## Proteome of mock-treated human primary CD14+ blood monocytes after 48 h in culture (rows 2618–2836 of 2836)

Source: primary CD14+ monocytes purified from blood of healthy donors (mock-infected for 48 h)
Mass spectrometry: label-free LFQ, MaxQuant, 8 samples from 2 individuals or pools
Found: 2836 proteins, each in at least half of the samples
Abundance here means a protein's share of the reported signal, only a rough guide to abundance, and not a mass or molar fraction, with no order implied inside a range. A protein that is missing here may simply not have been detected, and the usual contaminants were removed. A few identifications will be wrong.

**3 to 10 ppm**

| symbol | name |
| --- | --- |
| ABAT | 4-aminobutyrate aminotransferase, mitochondrial |
| AGTPBP1 | Cytosolic carboxypeptidase 1 |
| AIF1 | Allograft inflammatory factor 1 |
| AKAP13 | A-kinase anchor protein 13 |
| ALOX15B | Polyunsaturated fatty acid lipoxygenase ALOX15B |
| AP5B1 | AP-5 complex subunit beta-1 |
| APOBEC3G | DNA dC->dU-editing enzyme APOBEC-3G |
| ARHGEF7 | Rho guanine nucleotide exchange factor 7 |
| ASCC2 | Activating signal cointegrator 1 complex subunit 2 |
| AVL9 | Late secretory pathway protein AVL9 homolog |
| BTAF1 | TATA-binding protein-associated factor 172 |
| BTF3L4 | Transcription factor BTF3 homolog 4 |
| C17orf75 | Protein Njmu-R1 |
| CBFB | Core-binding factor subunit beta |
| CD2AP | CD2-associated protein |
| CDC23 | Cell division cycle protein 23 homolog |
| CEPT1 | Choline/ethanolaminephosphotransferase 1 |
| CERS5 | Ceramide synthase 5 |
| CKAP5 | Cytoskeleton-associated protein 5 |
| CLCC1 | Chloride channel CLIC-like protein 1 |
| CPM | Carboxypeptidase M |
| CR1 | Complement receptor type 1 |
| CSNK1G2/CSNK1G1/CSNK1G3 | Casein kinase I isoform gamma-2 |
| CUL4A | Cullin-4A |
| CYFIP2 | Cytoplasmic FMR1-interacting protein 2 |
| DDX23 | Probable ATP-dependent RNA helicase DDX23 |
| DDX24 | ATP-dependent RNA helicase DDX24 |
| DENND1C | DENN domain-containing protein 1C |
| DENND3 | DENN domain-containing protein 3 |
| DGAT1 | Diacylglycerol O-acyltransferase 1 |
| DHRS1 | Dehydrogenase/reductase SDR family member 1 |
| DHX30 | ATP-dependent RNA helicase DHX30 |
| DHX40 | Probable ATP-dependent RNA helicase DHX40 |
| DIS3 | Exosome complex exonuclease RRP44 |
| DNAJC9 | DnaJ homolog subfamily C member 9 |
| DNASE1L1 | Deoxyribonuclease-1-like 1 |
| DOLPP1 | Dolichyldiphosphatase 1 |
| DOP1B | Protein DOP1B |
| EHBP1L1 | EH domain-binding protein 1-like protein 1 |
| ERGIC2 | Endoplasmic reticulum-Golgi intermediate compartment protein 2 |
| EXOC6 | Exocyst complex component 6 |
| EXOC7 | Exocyst complex component 7 |
| EXOC8 | Exocyst complex component 8 |
| EXOSC2 | Exosome complex component RRP4 |
| FBXO6 | F-box only protein 6 |
| FTO | Alpha-ketoglutarate-dependent dioxygenase FTO |
| G6PC3 | Glucose-6-phosphatase 3 |
| GALC | Galactocerebrosidase |
| GALK2 | N-acetylgalactosamine kinase |
| GGA1 | ADP-ribosylation factor-binding protein GGA1 |
| GIMAP2 | GTPase IMAP family member 2 |
| GLMN | Glomulin |
| GLS | Glutaminase kidney isoform, mitochondrial |
| GOT1 | Aspartate aminotransferase, cytoplasmic |
| HCCS | Holocytochrome c-type synthase |
| HDAC6 | Protein deacetylase HDAC6 |
| HLA-A | HLA class I histocompatibility antigen, A alpha chain |
| HSD17B7 | 3-keto-steroid reductase/17-beta-hydroxysteroid dehydrogenase 7 |
| ICAM3 | Intercellular adhesion molecule 3 |
| INTS10 | Integrator complex subunit 10 |
| INTS15 | Integrator complex subunit 15 |
| INTS2 | Integrator complex subunit 2 |
| INTS4 | Integrator complex subunit 4 |
| IPO4 | Importin-4 |
| IPO8 | Importin-8 |
| ISOC1 | Isochorismatase domain-containing protein 1 |
| KIF23 | Kinesin-like protein KIF23 |
| KPNA6/KPNA5 | Importin subunit alpha-7 |
| LARP1 | La-related protein 1 |
| LGALS12 | Galectin-12 |
| MAN2A2 | Alpha-mannosidase 2x |
| MAPK9/MAPK10 | Mitogen-activated protein kinase 9 |
| MARK3 | MAP/microtubule affinity-regulating kinase 3 |
| MEAK7 | MTOR-associated protein MEAK7 |
| MED23 | Mediator of RNA polymerase II transcription subunit 23 |
| MED24 | Mediator of RNA polymerase II transcription subunit 24 |
| MON2 | Protein MON2 homolog |
| MORC3 | MORC family CW-type zinc finger protein 3 |
| MRPL15 | Large ribosomal subunit protein uL15m |
| MRPL28 | Large ribosomal subunit protein bL28m |
| MRPS9 | Small ribosomal subunit protein uS9m |
| MSH6 | DNA mismatch repair protein Msh6 |
| MT-ND2 | NADH-ubiquinone oxidoreductase chain 2 |
| MTM1 | Myotubularin |
| MTX2 | Metaxin-2 |
| NBN | Nibrin |
| NECTIN2 | Nectin-2 |
| NGLY1 | Peptide-N(4)-(N-acetyl-beta-glucosaminyl)asparagine amidase |
| NIPBL | Nipped-B-like protein |
| NME3 | Nucleoside diphosphate kinase 3 |
| NMNAT3 | Nicotinamide/nicotinic acid mononucleotide adenylyltransferase 3 |
| NOC2L | Nucleolar complex protein 2 homolog |
| NOP9 | Nucleolar protein 9 |
| NRAS | GTPase NRas |
| NUDCD2 | NudC domain-containing protein 2 |
| OGT | UDP-N-acetylglucosamine--peptide N-acetylglucosaminyltransferase 110 kDa subunit |
| OSBPL9 | Oxysterol-binding protein-related protein 9 |
| OVCA2 | Esterase OVCA2 |
| PARP14 | Protein mono-ADP-ribosyltransferase PARP14 |
| PARP4 | Protein mono-ADP-ribosyltransferase PARP4 |
| PEX16 | Peroxisomal membrane protein PEX16 |
| PGGT1B | Geranylgeranyl transferase type-1 subunit beta |
| PPP2R5E | Serine/threonine-protein phosphatase 2A 56 kDa regulatory subunit epsilon isoform |
| PPP3CB | Serine/threonine-protein phosphatase 2B catalytic subunit beta isoform |
| PRKCA | Protein kinase C alpha type |
| PSEN2/PSEN1 | Presenilin-2 |
| PTGR3 | Prostaglandin reductase 3 |
| PTPMT1 | Phosphatidylglycerophosphatase and protein-tyrosine phosphatase 1 |
| QPCTL | Glutaminyl-peptide cyclotransferase-like protein |
| QRICH1 | Transcriptional regulator QRICH1 |
| RAB13 | Ras-related protein Rab-13 |
| RAB9A | Ras-related protein Rab-9A |
| RASA1 | Ras GTPase-activating protein 1 |
| RBM10 | RNA-binding protein 10 |
| RBM15 | RNA-binding protein 15 |
| RDH13 | Retinol dehydrogenase 13 |
| RNMT | mRNA cap guanine-N(7) methyltransferase |
| RPF2 | Ribosome production factor 2 homolog |
| RPL7L1 | Ribosomal protein uL30-like |
| RPS27L | Ribosomal protein eS27-like |
| RRP12 | RRP12-like protein |
| RUSF1 | RUS family member 1 |
| SBF1 | Myotubularin-related protein 5 |
| SHPK | Sedoheptulokinase |
| SKP1 | S-phase kinase-associated protein 1 |
| SLC25A35 | Solute carrier family 25 member 35 |
| SLC29A1 | Equilibrative nucleoside transporter 1 |
| SLC29A3 | Equilibrative nucleoside transporter 3 |
| SLC35E1 | Solute carrier family 35 member E1 |
| SPAG9 | C-Jun-amino-terminal kinase-interacting protein 4 |
| SPATA13/ARHGEF9/ARHGEF4 | Spermatogenesis-associated protein 13 |
| SPNS3 | Protein spinster homolog 3 |
| SPR | Sepiapterin reductase |
| STEAP4 | Metalloreductase STEAP4 |
| SUPV3L1 | ATP-dependent RNA helicase SUPV3L1, mitochondrial |
| SURF1 | Surfeit locus protein 1 |
| TBC1D22A/TBC1D22B | TBC1 domain family member 22A |
| TBC1D24 | TBC1 domain family member 24 |
| TBC1D9B | TBC1 domain family member 9B |
| TBL3 | Transducin beta-like protein 3 |
| TERF2 | Telomeric repeat-binding factor 2 |
| TFRC | Transferrin receptor protein 1 |
| THYN1 | Thymocyte nuclear protein 1 |
| TIAL1 | Nucleolysin TIAR |
| TIPRL | TIP41-like protein |
| TLR1 | Toll-like receptor 1 |
| TOR1AIP2 | Torsin-1A-interacting protein 2 |
| TRIM22 | E3 ubiquitin-protein ligase TRIM22 |
| TRIM26 | Tripartite motif-containing protein 26 |
| TRMT6 | tRNA (adenine(58)-N(1))-methyltransferase non-catalytic subunit TRM6 |
| TUBB2B/TUBB2A | Tubulin beta-2B chain |
| USP3 | Ubiquitin carboxyl-terminal hydrolase 3 |
| USP47 | Ubiquitin carboxyl-terminal hydrolase 47 |
| VIPAS39 | Spermatogenesis-defective protein 39 homolog |
| VIRMA | Protein virilizer homolog |
| VPS13A | Intermembrane lipid transfer protein VPS13A |
| VPS8 | Vacuolar protein sorting-associated protein 8 homolog |
| WAPL | Wings apart-like protein homolog |
| WASHC3 | WASH complex subunit 3 |
| XPO5 | Exportin-5 |
| YARS2 | Tyrosine--tRNA ligase, mitochondrial |
| ZW10 | Centromere/kinetochore protein zw10 homolog |

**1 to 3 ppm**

| gene | description |
| --- | --- |
| ALG12 | Dol-P-Man:Man(7)GlcNAc(2)-PP-Dol alpha-1,6-mannosyltransferase |
| ARFGAP2 | ADP-ribosylation factor GTPase-activating protein 2 |
| ARHGAP18 | Rho GTPase-activating protein 18 |
| ATAD1 | Outer mitochondrial transmembrane helix translocase |
| ATG4C | Cysteine protease ATG4C |
| ATP2B4 | Plasma membrane calcium-transporting ATPase 4 |
| CARD6 | Caspase recruitment domain-containing protein 6 |
| CASP10 | Caspase-10 |
| CASP7 | Caspase-7 |
| COX15 | Heme A synthase COX15 |
| CPTP | Ceramide-1-phosphate transfer protein |
| DDX60 | Probable ATP-dependent RNA helicase DDX60 |
| DOCK5 | Dedicator of cytokinesis protein 5 |
| FHOD1 | FH1/FH2 domain-containing protein 1 |
| FN1 | Fibronectin |
| FNDC3A | Fibronectin type-III domain-containing protein 3A |
| GSTM3 | Glutathione S-transferase Mu 3 |
| GTF2H4 | General transcription factor IIH subunit 4 |
| HGS | Hepatocyte growth factor-regulated tyrosine kinase substrate |
| INPP1 | Inositol polyphosphate 1-phosphatase |
| INTS14 | Integrator complex subunit 14 |
| INTS7 | Integrator complex subunit 7 |
| INTS9 | Integrator complex subunit 9 |
| L2HGDH | L-2-hydroxyglutarate dehydrogenase, mitochondrial |
| MAST3 | Microtubule-associated serine/threonine-protein kinase 3 |
| MFSD5 | Molybdate-anion transporter |
| MYO5A | Unconventional myosin-Va |
| NCAPD2 | Condensin complex subunit 1 |
| NUP188 | Nucleoporin NUP188 |
| PDXDC2P/PDXDC1 | Putative pyridoxal-dependent decarboxylase domain-containing protein 2 |
| PIK3CB | Phosphatidylinositol 4,5-bisphosphate 3-kinase catalytic subunit beta isoform |
| PIK3CG | Phosphatidylinositol 4,5-bisphosphate 3-kinase catalytic subunit gamma isoform |
| PLCB2 | 1-phosphatidylinositol 4,5-bisphosphate phosphodiesterase beta-2 |
| PLCB3 | 1-phosphatidylinositol 4,5-bisphosphate phosphodiesterase beta-3 |
| POLD1 | DNA polymerase delta catalytic subunit |
| PPIL1 | Peptidyl-prolyl cis-trans isomerase-like 1 |
| PPP2R5C | Serine/threonine-protein phosphatase 2A 56 kDa regulatory subunit gamma isoform |
| PPP2R5D | Serine/threonine-protein phosphatase 2A 56 kDa regulatory subunit delta isoform |
| RB1 | Retinoblastoma-associated protein |
| RHOC | Rho-related GTP-binding protein RhoC |
| RNF20/RNF40 | E3 ubiquitin-protein ligase BRE1A |
| SCYL2 | SCY1-like protein 2 |
| SMARCA2 | SWI/SNF-related matrix-associated actin-dependent regulator of chromatin subfamily A member 2 |
| STK11IP | Serine/threonine-protein kinase 11-interacting protein |
| TBCE | Tubulin-specific chaperone E |
| TEX264 | Testis-expressed protein 264 |
| TIA1 | Cytotoxic granule associated RNA binding protein TIA1 |
| TOMM7 | Mitochondrial import receptor subunit TOM7 homolog |
| TSC2 | Tuberin |
| TTC7A | Tetratricopeptide repeat protein 7A |
| VPS13D | Intermembrane lipid transfer protein VPS13D |
| WDR7 | WD repeat-containing protein 7 |
| XPO4 | Exportin-4 |

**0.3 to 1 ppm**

| gene | protein |
| --- | --- |
| BIRC6 | Dual E2 ubiquitin-conjugating enzyme/E3 ubiquitin-protein ligase BIRC6 |
| C2CD5 | C2 domain-containing protein 5 |
| FOCAD | Focadhesin |
| UPF2 | Regulator of nonsense transcripts 2 |